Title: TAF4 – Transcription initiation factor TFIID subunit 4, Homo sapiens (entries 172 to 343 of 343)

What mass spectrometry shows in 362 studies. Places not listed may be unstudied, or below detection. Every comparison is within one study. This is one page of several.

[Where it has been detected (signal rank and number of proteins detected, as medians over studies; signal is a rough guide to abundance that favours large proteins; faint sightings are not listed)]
- H441 cells  no. 4500 of 7700 (2 studies, 4100 to 5000)
- A549-ACE2 cells  no. 4100 of 6300 (1 study)
- A-498 cells  no. 4400 of 7400 (1 study)
- DLD-1 cells  no. 4500 of 7800 (4 studies, 1700 to 6000)
- OV81.2 cells  no. 4400 of 7200 (1 study)
- mobilized peripheral blood CD34+ cells  no. 4700 of 8300 (1 study)
- osteosarcoma cells  no. 4400 of 7100 (1 study)
- jejunal enteroids  no. 4300 of 6700 (1 study)
- lung  no. 5200 of 9800 (2 studies, 4200 to 6200)
- K562 cells  no. 4400 of 7000 (9 studies, middle half 3700 to 4700)
- Huh7 cells (Homo sapiens with SARS coronavirus)  no. 4200 of 6500 (1 study)
- HT-29 cells  no. 5000 of 9100 (3 studies, 2200 to 5000)
- A431 cells  no. 4700 of 8000 (2 studies, 4000 to 5400)
- gastric cancer cell lines  no. 4600 of 7500 (1 study)
- PC-3 cells  no. 4600 of 7500 (3 studies, 3900 to 5600)
- HMy2.C1R cells  no. 4700 of 7700 (1 study)
- MFM223 and MDA-MB-231 cells  no. 4400 of 6900 (1 study)
- Calu-3 cells  no. 4600 of 7400 (1 study)
- induced neurons  no. 4700 of 7800 (2 studies, 3300 to 6100)
- PANC-1 cells  no. 4800 of 7800 (3 studies, 3900 to 5300)
- Hep3B2.1-7 cells  no. 4400 of 6600 (1 study)
- OECM-1 cells  no. 4400 of 6700 (1 study)
- BT-549 cells  no. 4700 of 7500 (1 study)
- HPAC cells  no. 4300 of 6100 (1 study)
- Calu-3 cells (Homo sapiens with Severe acute respiratory syndrome coronavirus 2)  no. 4700 of 7400 (3 studies, 3700 to 5300)
- SK-MEL-147 cells  no. 4900 of 8000 (1 study)
- SNU-423 cells  no. 4400 of 6600 (1 study)
- K029A cells  no. 4400 of 6600 (1 study)
- SW480 cells  no. 4800 of 7700 (4 studies, 1700 to 5000)
- LM2 cells  no. 4600 of 7100 (1 study)
- BLM cells  no. 4800 of 7700 (1 study)
- U1 cells (Homo sapiens with Human immunodeficiency virus 1)  no. 4400 of 6400 (1 study)
- U-87 MG cells  no. 4900 of 7900 (2 studies, 4200 to 5600)
- Ewing sarcoma cells  no. 4700 of 7300 (1 study)
- cultured cancer cells  no. 5100 of 8300 (1 study)
- KM12C cells  no. 4600 of 6800 (1 study)
- IMR-90 cells  no. 5200 of 8500 (1 study)
- NCI-H1975 cells  no. 5000 of 7900 (1 study)
- mesenchymal stem cells  no. 4900 of 7500 (1 study)
- SK-MEL-2 cells  no. 5100 of 8000 (1 study)
- foreskin fibroblasts  no. 4900 of 7200 (1 study)
- medulloblastoma  no. 5000 of 7700 (2 studies, 4500 to 5500)
- HFFF2 cells (Homo sapiens with Human betaherpesvirus 5)  no. 4800 of 6800 (1 study)
- QBI-293 cells  no. 4800 of 7000 (1 study)
- bone marrow mesenchymal stem cells  no. 4900 of 7100 (1 study)
- iPSC-derived dopaminergic neurons  no. 5500 of 8800 (1 study)
- LPS141 cells  no. 5400 of 8200 (1 study)
- renal proximal tubular epithelial cells  no. 5200 of 7500 (1 study)
- SW1463 cells  no. 5500 of 8600 (1 study)
- renal proximal tubular epithelial cells (Homo sapiens with BK polyomavirus)  no. 5200 of 7500 (1 study)
- MAST109 cells  no. 5600 of 8700 (1 study)
- Huh7 cells (Homo sapiens with Severe acute respiratory syndrome coronavirus 2)  no. 5300 of 7600 (1 study)
- aortic endothelial cells  no. 5600 of 8600 (1 study)
- medulloblastoma tumor  no. 5500 of 8300 (1 study)
- prostate cancer cells  no. 6000 of 9600 (1 study)
- T-REx-293 cells  no. 5800 of 8900 (1 study)
- Mast97 cells  no. 5800 of 8700 (1 study)
- HUVEC  no. 5800 of 8900 (2 studies, 5600 to 6100)
- HEK293 Flp-In cells  no. 5700 of 8400 (1 study)
- KCNR cells  no. 5800 of 8700 (1 study)
- BT-20 cells  no. 5700 of 8100 (1 study)
- brain endothelial cells  no. 5800 of 8500 (1 study)
- kidney endothelial cells  no. 5900 of 8500 (1 study)
- lymphoma cell lines  no. 6100 of 9100 (1 study)
- colorectal tumor  no. 6600 of 10000 (1 study)

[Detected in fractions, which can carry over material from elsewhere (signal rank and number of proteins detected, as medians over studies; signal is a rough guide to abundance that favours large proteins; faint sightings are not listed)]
- U2OS cells, microtubule-enriched residue  no. 820 of 2800 (1 study)
- HEK293 cells, chromatin  no. 1000 of 4500 (1 study)
- RPE1 cells, chromatin  no. 1100 of 4600 (1 study)

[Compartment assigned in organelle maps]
- nucleus  NCI-H2009 cells, NCI-H727 cells, U2OS cells, iNeurons, CFBE41o- cells
- nucleosol  HCC827 cells, MCF7 cells, NCI-H322 cells
- chromatin  U2OS cells, A549 cells

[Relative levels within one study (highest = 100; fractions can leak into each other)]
- MCF7 cells 100, SUM149PT cells 81, MDA-MB-157 cells 74, CAL-51 cells 71, down to HCC38 cells 49
- KYSE-270 cells 100, COR-L24 cells 67, SU.86.86 cells 61, TT cells 39
- MIA PaCa-2 cells 100, SW1990 cells 67, Panc 10.05 cells 46, PANC-1 cells 43, down to AsPC-1 cells 17
- fractions of neural stem cells: nucleus 100, whole 39, cytosol 28

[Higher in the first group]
- HA-tagged Orf9b expression vs mock, in TOM70 knockdown cells [human HEK293 cells grown on galactose medium]: quantified only in KD Orf9b (n=4)
- iPSC 201B7 vs parental dermal fibroblasts [human induced pluripotent stem cells 201B7 vs human dermal fibroblasts HDF1388 in culture]: 2.1× (n=3)
- day 7 of differentiation vs day 0 iPSCs [human Ff-I01 iPSCs differentiated into hepatocyte-like cells in 2D culture]: 1.5× (n=3)
- activation for 6 h vs unstimulated [human Jurkat T cells]: 1.7× (n=3)

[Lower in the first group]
- PeS-9 (4 µM, 48 h) vs DMSO vehicle [human 22Rv1 prostate cancer cells]: 1.6× (n=3)
- 22Rv1 prostate cancer cells vs benign RWPE-1 cells, both in MEM [human 22Rv1 prostate cancer cells vs human RWPE-1 benign prostate epithelial cells]: 1.7× (n=3)
- bleomycin (60 ug/mL, 72 h) vs DMSO control [human A549 lung adenocarcinoma cells]: 1.6× (n=5)
- EBV infection (2 days) vs uninfected [primary B cells isolated from human peripheral blood and cultured]: 1.4× (n=3)
- EBV infection (4 days) vs uninfected [primary B cells isolated from human peripheral blood and cultured]: 1.9× (n=3)
- EBV infection (7 days) vs uninfected [primary B cells isolated from human peripheral blood and cultured]: 2× (n=3)
- EBV infection (14 days) vs uninfected [primary B cells isolated from human peripheral blood and cultured]: 2.2× (n=3)
- EBV infection (28 days) vs uninfected [primary B cells isolated from human peripheral blood and cultured]: 2.1× (n=3)
- cortical organoids (IDMA medium) vs undifferentiated iPSCs [10-week cortical organoids differentiated from human induced pluripotent stem cells vs human induced pluripotent stem cells (UCLiOO017-A-1 line)]: 20× (n=3)
- rosiglitazone vs solvent control [adipocytes differentiated in culture from stromal vascular fraction cells of human subcutaneous adipose tissue]: 3.3× (n=7)
- cysteine-free medium vs complete medium (24 h) [human HEK293T cells]: 1.6× (n=4)
- MG132 vs DMSO in complete medium [human HEK293T cells]: 1.6× (n=4)
- MG132 vs DMSO in cysteine-free medium [human HEK293T cells]: 1.6× (n=4)
- poliovirus (4 h) vs mock [polysomes isolated from human Huh7 cells]: 3.2× (n=3)
- induced hepatocytes vs iPSCs, both control [induced hepatocytes differentiated from human iPSCs in culture vs human induced pluripotent stem cells]: 1.7× (n=5)
- Ngn2-induced neurons (18 days) vs hiPSCs [human hiPSC-derived Ngn2-induced neurons vs human hiPSCs]: 2.2× (n=2)
- day 8 vs day 0 of neuronal differentiation [H9 human embryonic stem cells differentiating into induced neurons by NGN2 induction]: 1.5× (n=2)
- day 10 vs day 0 of neuronal differentiation [H9 human embryonic stem cells differentiating into induced neurons by NGN2 induction]: 1.5× (n=2)
- day 7 of neuronal induction vs undifferentiated iPSCs [human iPSC-derived cells carrying doxycycline-inducible NGN2, cultured feeder-free]: 3× (n=3)
- day 14 of neuronal induction vs undifferentiated iPSCs [human iPSC-derived cells carrying doxycycline-inducible NGN2, cultured feeder-free]: 2.9× (n=3)
- day 17 of differentiation vs day 0 [human induced pluripotent stem cells differentiated into keratinocytes in culture]: 2× (n=5)
- day 7 of neuronal differentiation vs undifferentiated iPSCs [human KOLF2.1J iPSCs differentiated into neurons in culture]: 1.6× (n=5)
- day 10 of neuronal differentiation vs undifferentiated iPSCs [human KOLF2.1J iPSCs differentiated into neurons in culture]: 2.3× (n=5)
- day 14 of neuronal differentiation vs undifferentiated iPSCs [human KOLF2.1J iPSCs differentiated into neurons in culture]: 2.2× (n=5)
- day 21 of neuronal differentiation vs undifferentiated iPSCs [human KOLF2.1J iPSCs differentiated into neurons in culture]: 2.8× (n=5)
- day 28 of neuronal differentiation vs undifferentiated iPSCs [human KOLF2.1J iPSCs differentiated into neurons in culture]: 3.7× (n=5)
- heat shock (0 h recovery) vs mock shock [NP-40-soluble proteins of human K562 cells]: 1.9× (n=3)
- heat shock (1 h recovery) vs mock shock [NP-40-soluble proteins of human K562 cells]: 1.7× (n=3)
- imatinib-resistant ImR vs parental K562, both drug-free [human K562 chronic myeloid leukemia cells and their imatinib-resistant derivative ImR]: 1.4× (n=4)
- LNCaP prostate cancer cells vs benign RWPE-1 cells, both in MEM [human LNCaP prostate cancer cells vs human RWPE-1 benign prostate epithelial cells]: 2× (n=3)
- 10 nM R1881 vs ethanol vehicle [human LNCaP cells grown in charcoal-stripped serum medium]: 1.7× (n=3)
- day 15 of differentiation vs day 0, wild type [human LUHMES cells differentiated towards neurons in culture]: 2.4× (n=3)
- palbociclib (7 days) vs DMSO, in serum-containing medium [human MDA-MB-231 breast cancer cells]: 1.3× (n=2)
- JWJ-01-306 (5 days) vs DMSO [human pancreatic ductal adenocarcinoma cells]: 1.6× (n=3)
- day 59 duct-like organoids vs day 13 pancreatic progenitors [pancreatic cells differentiated in vitro from human embryonic stem cell line HUES8]: 1.5× (n=3)
- PC3 prostate cancer cells vs benign RWPE-1 cells, both in MEM [human PC3 prostate cancer cells vs human RWPE-1 benign prostate epithelial cells]: 1.6× (n=3)
- ZNF217 knockout vs wild type [human RC-K8 lymphoma cell clones]: 1.5× (n=4)
- day 3 vs day 0 of neuronal induction, 2D culture [human ReNcell neural stem cells differentiated into neurons]: 1.3× (n=2)
- day 8 vs day 0 of neuronal induction, 2D culture [human ReNcell neural stem cells differentiated into neurons]: 1.6× (n=2)
- day 18 vs day 0 of neuronal induction, 2D culture [human ReNcell neural stem cells differentiated into neurons]: 2× (n=2)
- day 3 vs day 0 of neuronal induction, 3D culture [human ReNcell neural stem cells differentiated into neurons]: 1.3× (n=2); this study has 2 more such comparisons
- differentiation for 10 days vs undifferentiated, wild type [human SH-SY5Y neuroblastoma cells]: 1.6× (n=3)
- Semliki Forest virus infection vs mock [human THP-1 cells]: 1.9× (n=4)
- H2O2 (20 min) vs untreated [chromatin fraction of human U2OS cells]: 1.7× (n=4)
- H2O2 (60 min) vs untreated [chromatin fraction of human U2OS cells]: 2.5× (n=4)

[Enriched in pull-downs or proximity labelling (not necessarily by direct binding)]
- BRD9-TurboID vs mCherry-TurboID control [streptavidin pull-downs of biotinylated proteins from human A549 cells expressing BRD9-TurboID vs streptavidin pull-downs of biotinylated proteins from human A549 cells expressing mCherry-TurboID]: 6.7× (n=3)
- IL-12alpha co-IP vs empty vector, both UV-irradiated [co-immunoprecipitates from transfected human cells]: 2.7× (n=3)
- IL-23alpha co-IP vs empty vector, both UV-irradiated [co-immunoprecipitates from transfected human cells]: 3.2× (n=3)
- modified AMANZI A RNA pull-down vs sense control RNA pull-down [RNA pull-downs from nuclear extract of human cultured cells]: 3× (n=3)
- unmodified AMANZI A RNA pull-down vs sense control RNA pull-down [RNA pull-downs from nuclear extract of human cultured cells]: 2.8× (n=3)
- AMANZI G RNA pull-down vs sense control RNA pull-down [RNA pull-downs from nuclear extract of human cultured cells]: 8.4× (n=3)
- GFP-NLS-TAF2 pull-down vs control pull-down [anti-GFP pull-downs from chromatin extracts of human cultured cells]: quantified only in GFP-NLS-TAF2 (n=3)
- PIH1D1 BioID vs EGFP BioID, with FBS [streptavidin pull-downs of BioID-labelled proteins from human Flp-In T-REx 293 cells]: 2.2× (n=3)
- PIH1D1 BioID vs EGFP BioID, starvation [streptavidin pull-downs of BioID-labelled proteins from human Flp-In T-REx 293 cells]: 2× (n=3)
- UXT BioID vs EGFP BioID, with FBS [streptavidin pull-downs of BioID-labelled proteins from human Flp-In T-REx 293 cells]: 3.9× (n=3)
- UXT BioID vs EGFP BioID, starvation [streptavidin pull-downs of BioID-labelled proteins from human Flp-In T-REx 293 cells]: 3.6× (n=3)
- base-edited endogenous p53-BirA* fusion vs uncut T2A-BirA* cells (no guide RNA) [streptavidin pull-downs from human HCT116 cells]: 2.2× (n=3)
- anti-IGF2BP3 pull-down vs control IgG, DMSO vehicle [anti-IGF2BP3 or control IgG immunoprecipitates from human HCT116 cells]: quantified only in IGF2BP3 DMSO (n=3)
- anti-IGF2BP3 pull-down vs control IgG, tunicamycin [anti-IGF2BP3 or control IgG immunoprecipitates from human HCT116 cells]: quantified only in IGF2BP3 tunicamycin (n=3)
- anti-IGF2BP3 pull-down with RNase wash vs control IgG, DMSO vehicle [anti-IGF2BP3 or control IgG immunoprecipitates from human HCT116 cells]: quantified only in IGF2BP3 DMSO RNase (n=3)
- BirA*Flag-tLT330 pull-down vs BirA*Flag alone [streptavidin pull-downs from human HEK293 cells]: 42× (n=3)
- tLT330-BirA*Flag pull-down vs BirA*Flag alone [streptavidin pull-downs from human HEK293 cells]: 9.4× (n=3)
- GlcNAz labeling vs no GlcNAz [GlcNAz click-chemistry pull-downs from human HEK293T cells]: 7.5× (n=3)
- HDAC1-BirA* pull-down vs BirA*-NLS [streptavidin pull-downs from human HEK293T cells transiently expressing BirA* fusion proteins]: 2.4× (n=3)
- BioID-Myc-EYA4 pull-down vs BioID-Myc alone [streptavidin pull-downs of biotinylated proteins from human HEK293T cells expressing BioID-Myc constructs]: 3.8× (n=4)
- FLAG-YARS1 pull-down vs FLAG tag alone [anti-FLAG pull-downs from human HEK293T cells transfected with FLAG-tagged YARS1 vs anti-FLAG pull-downs from human HEK293T cells transfected with FLAG tag only]: 2.1× (n=3)
- ZNF746 miniTurbo pull-down (DMSO) vs NLS-miniTurbo control [streptavidin pull-downs of biotinylated proteins from human HEK293T cells expressing miniTurbo fusions]: quantified only in ZNF746 DMSO (n=3)
- MCP-HSF1-VIRF2 pull-down vs unfused MCP pull-down [anti-FLAG pull-downs from human HEK293T cells expressing dCas9 and a CXCR4-targeting gRNA]: 3.1× (n=4)
- MCP-VIRF2-HSF1 pull-down vs unfused MCP pull-down [anti-FLAG pull-downs from human HEK293T cells expressing dCas9 and a CXCR4-targeting gRNA]: 3.4× (n=4)
- MCP-MLLx3-HSF1 pull-down vs unfused MCP pull-down [anti-FLAG pull-downs from human HEK293T cells expressing dCas9 and a CXCR4-targeting gRNA]: 3.3× (n=4)
- MCP-HSF1-BEL1 pull-down vs unfused MCP pull-down [anti-FLAG pull-downs from human HEK293T cells expressing dCas9 and a CXCR4-targeting gRNA]: 2.1× (n=4); this study has 4 more such comparisons
- EV RNA-tagged pull-down vs control, 3 h co-incubation [RNA-binding protein pull-downs from human Jurkat T cells co-incubated with EVs from RBE cells]: 4.3× (n=3)
- IRF9-TurboID vs TurboID-GFP, both with IFN-α2 for 20 min [streptavidin pull-downs of biotinylated proteins from human MRC-5/hTERT lung fibroblasts expressing TurboID fusions]: quantified only in IRF9 20 min (n=3)
- C/EBPα p42-BirA vs BirA alone [neutravidin pull-downs of biotinylated proteins from human NB4 cells expressing BirA ligase]: 4.4× (n=8)
- Ac4GalNAz-labelled pull-down vs vehicle (DMSO) pull-down [streptavidin pull-downs of newly synthesized extracellular matrix proteins from human NCI-H358 lung carcinoma cells grown in decellularized rat lung scaffolds]: quantified only in scaffold Ac4GalNAz (n=3)
- Ac4GalNAz-labelled pull-down vs vehicle (DMSO) pull-down [streptavidin pull-downs of newly synthesized extracellular matrix proteins from human NCI-H358 lung carcinoma cell tumoroids]: quantified only in tumoroid Ac4GalNAz (n=4)
- V5-CT45 pull-down vs V5 alone [anti-V5 pull-downs from human OVCAR5 ovarian cancer cells]: 4× (n=3)
- NS5 BioID vs negative control [BioID proximity-labelled proteins from human T-REx HEK293 cells]: 5× (n=4)
- TurboID-RPA2 dark vs TurboID-mCherry-Cry2 control [streptavidin pull-downs of biotinylated proteins from human U-2 OS cells expressing TurboID-RPA2-mCherry-Cry2 vs streptavidin pull-downs of biotinylated proteins from human U-2 OS cells expressing TurboID-mCherry-Cry2]: 2× (n=6, technical repeats)

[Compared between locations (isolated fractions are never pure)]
- nucleus vs cytosol, resting cells [Homo sapiens CD4+ T cells]: 15× higher (n=3)
- fibroblasts vs iPSCs [Homo sapiens]: 1.7× lower (n=3)
- foreskin fibroblasts vs H9 embryonic stem cells [Homo sapiens]: 1.4× lower (n=3)
- nuclear vs cytoplasmic fraction, mock-infected [Homo sapiens foreskin fibroblasts]: quantified only in Nucleus mock (n=3)
- HT-29 cells vs iPSCs [Homo sapiens]: 1.5× higher (n=3)
- nucleus vs whole cell input [human neural stem cells]: 2.6× higher (n=4)
- nucleus vs cytosol [human neural stem cells]: 3.5× higher (n=4)
- skull vs vertebra [Homo sapiens]: 1.8× higher (n=15)

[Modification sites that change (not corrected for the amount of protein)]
- S543 phosphorylation (O00268): 10% serum (10 min) vs untreated [human ML-1 cells]: 1.6× lower (n=4)
- S543 phosphorylation (O00268): SCF (30 min) vs untreated [human skin-derived mast cells cultured from skin]: 2.2× higher (n=3)
- S543 phosphorylation (O00268): SCF (30 min) vs untreated [human skin-derived mast cells cultured from foreskin tissue]: 2.2× higher (n=3)
- T47 phosphorylation (O00268): 10% serum (10 min) vs untreated [human BT-474 cells]: 5× higher (n=4)
- T47 phosphorylation (O00268): 10% serum (10 min) vs untreated [human DLD-1 cells]: 11× higher (n=4)
- T47 phosphorylation (O00268): 10% serum (10 min) vs untreated [human ML-1 cells]: 3× higher (n=4)